== PKM2, Pyruvate kinase in Bos taurus ==

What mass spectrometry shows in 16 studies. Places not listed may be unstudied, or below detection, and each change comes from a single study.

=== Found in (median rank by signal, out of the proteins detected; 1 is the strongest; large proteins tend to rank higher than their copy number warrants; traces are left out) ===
anterior pituitary: rank 13 of 3800 (1 study)
MDBK cells: rank 12 of 3100 (1 study)
MDBK cells (Bos taurus with Caprine alphaherpesvirus 1): rank 14 of 3100 (1 study)
endometrial epithelial cells: rank 14 of 1700 (1 study)
arcuate nucleus: rank 32 of 4300 (1 study)
cumulus cells: rank 26 of 2100 (1 study)
skeletal muscle: rank 18 of 580 (2 studies, 15 to 20)
submandibular gland: rank 41 of 3100 (1 study)
blastocyst: rank 43 of 2300 (1 study)
rumen epithelium: rank 69 of 3000 (1 study)
kidney: rank 110 of 5200 (1 study)
oocytes: rank 43 of 700 (2 studies, 34 to 52)
vitreous humor: rank 63 of 1200 (1 study)
testis: rank 140 of 4400 (1 study)

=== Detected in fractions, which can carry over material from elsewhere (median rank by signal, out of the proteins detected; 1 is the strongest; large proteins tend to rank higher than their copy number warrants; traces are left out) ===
BL20 cells, extracellular vesicles (Bos taurus with Theileria annulata): rank 10 of 810 (1 study)
vitreous humor, extracellular vesicles: rank 31 of 970 (1 study)